Cadps2 – Calcium dependent secretion activator 2 in Rattus norvegicus

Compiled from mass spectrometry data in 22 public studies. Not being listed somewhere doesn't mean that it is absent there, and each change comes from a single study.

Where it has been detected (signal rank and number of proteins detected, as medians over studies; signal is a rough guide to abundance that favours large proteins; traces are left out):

• neurointermediate lobe of pituitary — rank 600 of 7400 (2 studies, 500 to 710)
• cerebellum molecular layer — rank 590 of 5100 (1 study)
• nucleus accumbens — rank 1600 of 5900 (2 studies, 780 to 2300)
• medial amygdala — rank 1500 of 4500 (1 study)
• frontal cortex — rank 1700 of 5800 (2 studies, 1200 to 2300)
• cerebellar white matter — rank 1700 of 4900 (1 study)
• hippocampus — rank 2300 of 6800 (4 studies, 1500 to 2500)
• PC12 cells — rank 1800 of 3600 (1 study)
• brain — rank 2000 of 3900 (3 studies, 1700 to 2000)
• submandibular gland — rank 2200 of 4700 (1 study)
• neocortex — rank 2200 of 3300 (1 study)
• cerebral cortex — rank 2600 of 3900 (1 study)
• spinal cord — rank 3600 of 7100 (1 study)
• medial prefrontal cortex — rank 3100 of 4500 (1 study)
• INS-1E cells — rank 5200 of 10000 (1 study)

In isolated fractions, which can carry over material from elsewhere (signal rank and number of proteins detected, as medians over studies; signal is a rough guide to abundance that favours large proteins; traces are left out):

• frontal cortex, synaptosomes — rank 1200 of 6700 (1 study)

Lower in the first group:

• bile acid diet (1% w/w, 10 days) vs control diet, in colonic epithelial cells isolated from male Wistar Munich rats: 1.3-fold (n=5)

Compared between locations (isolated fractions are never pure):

• synaptic vesicle fraction vs synaptosome fraction, in Rattus norvegicus brain: 8.6-fold lower (n=3)
• cytoplasm vs total lysate, in Rattus norvegicus INS-1E cells: 2.2-fold lower (n=3)
• nucleus vs total lysate, in Rattus norvegicus INS-1E cells: 2.4-fold lower (n=3)